Mus musculus Adapter Sh3bgrl (Sh3bgrl) (entries 1 to 225 of 450)

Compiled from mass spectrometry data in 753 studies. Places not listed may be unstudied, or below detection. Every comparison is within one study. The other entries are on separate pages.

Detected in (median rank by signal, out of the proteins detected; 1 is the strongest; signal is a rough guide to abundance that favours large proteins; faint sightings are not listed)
- peritoneal macrophages	rank 180 of 6800 (1 study)
- macrophages	rank 250 of 5500 (2 studies, 200 to 290)
- calvarial osteoblasts	rank 240 of 4800 (1 study)
- Hoxb8-derived macrophages	rank 270 of 5100 (2 studies, 150 to 400)
- alveolar macrophages	rank 240 of 4000 (1 study)
- gonadal adipose tissue	rank 330 of 6400 (1 study)
- E0771 cells	rank 360 of 6000 (1 study)
- gonadal white adipocytes	rank 410 of 7600 (1 study)
- small intestine	rank 340 of 5200 (3 studies, 330 to 1100)
- subcutaneous white adipose tissue	rank 370 of 6100 (3 studies, 330 to 610)
- aorta	rank 260 of 2800 (6 studies, 92 to 410)
- small mesenteric artery	rank 170 of 1100 (1 study)
- IMG microglial cells	rank 460 of 7700 (2 studies, 360 to 550)
- RAW264.7 cells (Mus musculus with Streptococcus suis)	rank 300 of 2800 (1 study)
- immortalized bone marrow-derived macrophages	rank 390 of 4400 (5 studies, 240 to 1400)
- splenic red pulp macrophages	rank 480 of 6400 (1 study)
- cortical cultures	rank 310 of 2700 (2 studies, 260 to 350)
- small cell lung cancer cells	rank 470 of 5700 (1 study)
- cardiac outflow tract	rank 500 of 6200 (1 study)
- prostate	rank 350 of 3100 (2 studies, 330 to 380)
- intestine	rank 500 of 6000 (4 studies, 270 to 730)
- spleen	rank 500 of 6100 (13 studies, middle half 400 to 1000)
- cortical cultures (Mus musculus with Human alphaherpesvirus 1)	rank 410 of 4100 (1 study)
- bone marrow-derived macrophages	rank 430 of 4300 (12 studies, middle half 330 to 480)
- femur	rank 400 of 3700 (2 studies, 200 to 600)
- C2C12 myotubes	rank 410 of 3700 (4 studies, 370 to 2800)
- skin fibroblasts	rank 490 of 5400 (1 study)
- large intestine	rank 580 of 7300 (1 study)
- BV-2 cells	rank 520 of 6000 (5 studies, 220 to 950)
- lung	rank 480 of 5000 (22 studies, middle half 270 to 760)
- paw skin	rank 570 of 6900 (2 studies, 490 to 650)
- bEnd.3 cells	rank 510 of 5300 (2 studies, 200 to 810)
- thymus	rank 610 of 7800 (3 studies, 500 to 760)
- stomach	rank 620 of 7700 (3 studies, 520 to 700)
- middle cerebral artery	rank 240 of 1100 (1 study)
- ovary	rank 610 of 6900 (2 studies, 410 to 810)
- seminal vesicle	rank 170 of 560 (1 study)
- neuroblastoma tumor	rank 690 of 8200 (2 studies, 470 to 910)
- epididymal white adipose tissue	rank 540 of 4800 (5 studies, 380 to 1000)
- pancreatic cancer organoids	rank 560 of 5100 (1 study)
- sciatic nerve	rank 590 of 5500 (6 studies, 440 to 1900)
- pericytes	rank 590 of 5000 (1 study)
- hippocampal CA pyramidal cell layer	rank 520 of 3800 (1 study)
- Paneth cells	rank 580 of 4600 (1 study)
- reprogrammed hepatocytes	rank 530 of 3800 (1 study)
- neural progenitor cells	rank 580 of 4600 (2 studies, 550 to 620)
- forearm bone	rank 690 of 6400 (1 study)
- peritoneal exudate cells	rank 600 of 4700 (1 study)
- kidney glomerulus	rank 820 of 8800 (1 study)
- lung fibroblasts	rank 740 of 7100 (1 study)
- circle of Willis	rank 560 of 4000 (1 study)
- C2C12 myoblasts	rank 360 of 1700 (1 study)
- Paneth cells (Mus musculus with Salmonella enterica)	rank 600 of 4600 (1 study)
- RAW264.7 cells	rank 550 of 3800 (6 studies, 320 to 810)
- AML12 cells	rank 580 of 4100 (3 studies, 510 to 720)
- somatosensory cortex	rank 150 of 250 (1 study)
- pelvis	rank 720 of 6100 (1 study)
- urine	rank 330 of 1300 (2 studies, 240 to 430)
- lung adenocarcinoma cells	rank 690 of 5500 (1 study)
- bone marrow-derived macrophages (Mus musculus with Mycobacterium avium)	rank 430 of 2100 (1 study)
- glomeruli	rank 920 of 9700 (1 study)
- GT1-7 cells	rank 580 of 3700 (1 study)
- iKras PDAC cells	rank 680 of 5100 (1 study)
- inhibitory forebrain neurons	rank 590 of 3800 (1 study)
- embryonic cerebral cortex	rank 770 of 6200 (2 studies, 240 to 1300)
- preosteoclasts	rank 740 of 5600 (1 study)
- Pfa1 cells	rank 630 of 4100 (1 study)
- olfactory bulb	rank 690 of 4800 (2 studies, 460 to 910)
- bone marrow-derived dendritic cells	rank 540 of 2900 (2 studies, 470 to 600)
- cultured hippocampal neurons	rank 670 of 4400 (1 study)
- granulosa cells	rank 570 of 3200 (1 study)
- neocortex	rank 730 of 5100 (1 study)
- marginal zone B cells	rank 720 of 4900 (1 study)
- jejunum	rank 690 of 4500 (4 studies, 330 to 1200)
- splenic marginal zone B cells	rank 720 of 4900 (1 study)
- muscle stem cells	rank 800 of 5900 (2 studies, 610 to 980)
- embryonic fibroblasts	rank 740 of 5000 (25 studies, middle half 560 to 950)
- LSK hematopoietic stem and progenitor cells	rank 410 of 1500 (1 study)
- cortical neurons	rank 730 of 4900 (9 studies, middle half 420 to 930)
- preMegE bone marrow progenitors	rank 680 of 4200 (1 study)
- bone marrow pro/pre-B cells	rank 690 of 4200 (1 study)
- lung neutrophils	rank 670 of 3800 (1 study)
- pre-B cells	rank 610 of 3000 (2 studies, 410 to 800)
- renal proximal tubule cells	rank 500 of 2000 (1 study)
- astrocytes	rank 920 of 6800 (2 studies, 650 to 1200)
- brain endothelial cells	rank 730 of 4300 (5 studies, 520 to 1300)
- bone marrow-derived dendritic cells (Mus musculus with Murine coronavirus)	rank 570 of 2600 (1 study)
- bone marrow monocytes	rank 720 of 4100 (1 study)
- osteoclasts	rank 680 of 3400 (1 study)
- mast cells	rank 950 of 6600 (1 study)
- retinal progenitor cells	rank 810 of 4700 (1 study)
- MutuDC cells	rank 980 of 6400 (1 study)
- mammary tumor cells	rank 640 of 2800 (2 studies, 610 to 680)
- pancreatic epithelial cells	rank 900 of 5400 (1 study)
- 3T3-L1 adipocytes	rank 670 of 3000 (1 study)
- midbrain	rank 880 of 5100 (1 study)
- dentate gyrus granule cell layer	rank 760 of 3700 (1 study)
- blood basophils	rank 750 of 3700 (1 study)
- blood progenitor cells	rank 1100 of 8300 (1 study)
- embryo head	rank 1100 of 7400 (1 study)
- posterior presomitic mesoderm	rank 1100 of 7400 (1 study)
- pancreas	rank 1000 of 7000 (3 studies, 680 to 1800)
- anterior presomitic mesoderm	rank 1100 of 7500 (1 study)
- cortical neurons (Mus musculus with West Nile virus)	rank 870 of 4800 (1 study)
- BMA3.1A7 cells	rank 930 of 5500 (1 study)
- adipose tissue	rank 1000 of 6500 (1 study)
- gonadal white adipose tissue	rank 410 of 1000 (1 study)
- Hoxb8-FL cells	rank 640 of 2600 (1 study)
- peripheral nerve	rank 690 of 2900 (1 study)
- pancreatic islets	rank 960 of 5700 (6 studies, 620 to 1300)
- Ba/F3 cells	rank 900 of 4900 (3 studies, 780 to 1300)
- cecum	rank 840 of 4200 (1 study)
- NIH-3T3 cells	rank 840 of 4300 (9 studies, middle half 760 to 1600)
- somites	rank 1100 of 7500 (1 study)
- J774A.1 cells	rank 1000 of 5900 (1 study)
- cortico-hippocampal neurons	rank 800 of 3800 (1 study)
- cortex	rank 840 of 4200 (3 studies, 760 to 1700)
- preCFU-E bone marrow progenitors	rank 870 of 4400 (1 study)
- brain interstitial fluid	rank 300 of 510 (1 study)
- T cells	rank 1000 of 6100 (3 studies, 820 to 1300)
- aortic arch	rank 590 of 1900 (2 studies, 510 to 660)
- dorsal root ganglion	rank 1200 of 7900 (3 studies, 1100 to 1700)
- hippocampal neurons	rank 1200 of 7300 (2 studies, 620 to 1700)
- muscle satellite cells	rank 720 of 2700 (1 study)
- colon	rank 810 of 3300 (12 studies, middle half 630 to 980)
- hepatoma cells	rank 1300 of 8600 (1 study)
- ileum	rank 560 of 1600 (3 studies, 220 to 3300)
- colonic mucus	rank 550 of 1500 (1 study)
- hematopoietic stem cells	rank 550 of 1500 (3 studies, 320 to 620)
- bone marrow neutrophils	rank 840 of 3400 (3 studies, 380 to 970)
- MPC3 cells	rank 720 of 2500 (1 study)
- hematopoietic progenitor cells	rank 1200 of 6600 (1 study)
- calvaria	rank 960 of 4600 (1 study)
- submandibular gland	rank 890 of 3900 (1 study)
- visceral adipose tissue	rank 1200 of 6300 (2 studies, 620 to 1700)
- bone marrow stromal cells	rank 420 of 800 (1 study)
- bone marrow inflammatory monocytes	rank 1200 of 6700 (1 study)
- AML cells	rank 1100 of 5600 (1 study)
- primary myoblasts	rank 1100 of 5000 (2 studies, 500 to 1600)
- CD4+ T cells	rank 1200 of 6600 (8 studies, middle half 960 to 1900)
- cochlea	rank 540 of 1300 (1 study)
- pancreatic cancer cells	rank 1300 of 7100 (1 study)
- neural retina	rank 1200 of 6200 (2 studies, 870 to 1500)
- hepatocytes	rank 960 of 3900 (5 studies, 400 to 4300)
- liver-recruited macrophages	rank 1100 of 4600 (1 study)
- C2C12 cells	rank 1200 of 6100 (2 studies, 420 to 2000)
- testis	rank 1200 of 5500 (8 studies, middle half 900 to 2400)
- forebrain	rank 1100 of 4700 (2 studies)
- liver	rank 1100 of 4800 (89 studies, middle half 840 to 1500)
- hippocampal slice culture	rank 670 of 1800 (1 study)
- ileum (Mus musculus with Schistosoma mansoni)	rank 520 of 1100 (1 study)
- Hepa 1-6 cells	rank 1300 of 6100 (2 studies, 540 to 2000)
- cerebrospinal fluid	rank 720 of 2000 (2 studies, 610 to 840)
- skin	rank 830 of 2600 (4 studies, 660 to 990)
- NCU10K cells	rank 970 of 3600 (1 study)
- Hoxb8 progenitor cells	rank 1100 of 4800 (1 study)
- tendon	rank 780 of 2300 (1 study)
- brown adipose tissue	rank 1100 of 4300 (11 studies, middle half 860 to 1700)
- spinal cord macrophages	rank 1500 of 8400 (1 study)
- hippocampus	rank 1100 of 4200 (43 studies, middle half 870 to 1400)
- glomerulus	rank 1100 of 4200 (5 studies, 660 to 1600)
- activated splenocytes	rank 1200 of 5000 (1 study)
- Renca cells	rank 520 of 920 (1 study)
- hepatocellular carcinoma tumor	rank 570 of 1100 (1 study)
- diaphragm	rank 1400 of 6100 (1 study)
- skeletal muscle	rank 1100 of 3800 (8 studies, middle half 830 to 1900)
- CT26 cells	rank 800 of 2100 (1 study)
- primary neurons	rank 1200 of 5000 (2 studies, 620 to 1900)
- cortical astrocytes	rank 1100 of 3900 (2 studies, 600 to 1600)
- B cells	rank 1400 of 6000 (3 studies, 1300 to 2300)
- mesangial cells	rank 1100 of 3500 (1 study)
- thoracic aorta	rank 1200 of 4400 (2 studies, 320 to 2100)
- abscess interface (Mus musculus with Staphylococcus aureus)	rank 850 of 2200 (1 study)
- colon (Mus musculus with Citrobacter rodentium)	rank 1300 of 4700 (1 study)
- blood plasma	rank 750 of 1700 (2 studies, 450 to 1100)
- reticulocytes	rank 820 of 2000 (1 study)
- flexor digitorum brevis muscle	rank 760 of 1700 (1 study)
- hypothalamus	rank 1200 of 3900 (9 studies, middle half 1000 to 1400)
- fetal liver HSPCs	rank 1100 of 3800 (1 study)
- striatum	rank 1400 of 5400 (8 studies, middle half 1200 to 2000)
- natural killer cells	rank 1300 of 4600 (2 studies, 390 to 2200)
- LLC cells	rank 1400 of 5500 (1 study)
- retina	rank 1300 of 4500 (12 studies, middle half 1200 to 1400)
- kidney	rank 1400 of 5200 (21 studies, middle half 1100 to 1500)
- neural stem cells	rank 1100 of 3600 (4 studies, 1000 to 2700)
- head	rank 1500 of 5800 (1 study)
- cerebral cortex	rank 1400 of 5000 (13 studies, middle half 1100 to 1600)
- right ventricle	rank 1400 of 4800 (4 studies, 1200 to 2600)
- podocytes	rank 1400 of 5500 (2 studies, 830 to 2100)
- subcutaneous adipose tissue	rank 1600 of 6200 (2 studies, 1400 to 1800)
- frontal cortex	rank 1300 of 4200 (3 studies, 510 to 1300)
- immortalized macrophages	rank 1200 of 3400 (2 studies, 750 to 1600)
- brain	rank 1400 of 5100 (39 studies, middle half 950 to 1900)
- LM3 cells	rank 1500 of 5800 (1 study)
- aortic root	rank 1000 of 2400 (1 study)
- lineage-negative bone marrow cells	rank 1300 of 4000 (1 study)
- sublingual gland	rank 1300 of 3900 (1 study)
- liver sinusoidal endothelial cells	rank 1700 of 6500 (1 study)
- lung tumor	rank 1500 of 5000 (2 studies, 660 to 2300)
- activated B cells	rank 1800 of 7800 (2 studies, 1500 to 2100)
- CD8+ T cells	rank 1700 of 6600 (11 studies, middle half 1100 to 2300)
- cortical projection neurons	rank 790 of 1400 (1 study)
- dorsal root ganglion macrophages	rank 900 of 1900 (1 study)
- primary hepatocytes	rank 1500 of 4900 (2 studies, 680 to 2300)
- ear dermis	rank 940 of 2000 (1 study)
- left ventricle	rank 1500 of 4800 (5 studies, 1200 to 2200)
- peritoneal mast cells	rank 1500 of 4700 (1 study)
- alveolar type 2 cells	rank 1300 of 3700 (1 study)
- intestinal epithelial cells	rank 1800 of 7300 (1 study)
- spermatogonia	rank 1900 of 7300 (1 study)
- superior mesenteric artery	rank 1100 of 2400 (1 study)
- trachea	rank 780 of 1300 (1 study)
- forepaw	rank 1300 of 3500 (1 study)
- intestinal organoids	rank 1500 of 4600 (3 studies, 820 to 1800)
- spinal cord	rank 1300 of 3400 (4 studies, 910 to 2200)
- embryo	rank 1700 of 5700 (1 study)
- pancreatic ductal adenocarcinoma xenograft (Homo sapiens with Mus musculus)	rank 1200 of 2800 (1 study)
- heart	rank 1400 of 3700 (31 studies, middle half 900 to 1700)
- EpH4 cells	rank 970 of 1800 (1 study)
- spleen T cells	rank 1300 of 3300 (1 study)
- kidney abscess (Mus musculus with Staphylococcus aureus)	rank 1000 of 2100 (1 study)
- γδT17 cells	rank 1800 of 6100 (1 study)
- suprachiasmatic nucleus	rank 900 of 1500 (1 study)
- fibroblasts	rank 1900 of 6400 (2 studies, 1500 to 2200)
- Hoxb8-derived neutrophils	rank 1500 of 3900 (1 study)